== KIN10, SNF1-related protein kinase catalytic subunit alpha KIN10 in Arabidopsis thaliana ==

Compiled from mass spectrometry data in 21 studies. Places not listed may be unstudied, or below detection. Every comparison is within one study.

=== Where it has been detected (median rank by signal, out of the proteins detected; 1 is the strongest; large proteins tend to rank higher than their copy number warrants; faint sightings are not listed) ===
  whole plant | rank 1600 of 4600 (4 studies, 960 to 2700)
  cell suspension culture | rank 1900 of 4800 (1 study)
  leaf epidermis (Arabidopsis thaliana with Fusarium graminearum) | rank 1700 of 3600 (1 study)
  root | rank 2300 of 6600 (5 studies, 1300 to 3700)
  leaf | rank 1800 of 3400 (2 studies, 1700 to 1800)
  shoot | rank 2300 of 5200 (4 studies, 910 to 2600)
  seedling | rank 2100 of 4000 (5 studies, 320 to 3200)
  seed | rank 3000 of 7800 (1 study)
  leaf epidermis | rank 2200 of 3700 (1 study)

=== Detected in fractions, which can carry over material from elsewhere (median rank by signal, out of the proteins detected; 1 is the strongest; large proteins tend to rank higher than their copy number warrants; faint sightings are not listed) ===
  seed, polysomes | rank 1600 of 6400 (1 study)

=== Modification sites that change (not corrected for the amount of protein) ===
  K44 ubiquitination (K-ε-GG) (Q38997): 10-day-old Arabidopsis thaliana seedlings | dexamethasone (10 µM, 6 h, VND7 induction) vs mock, in VND7-VP16-GR line | 3.5x lower (n=4)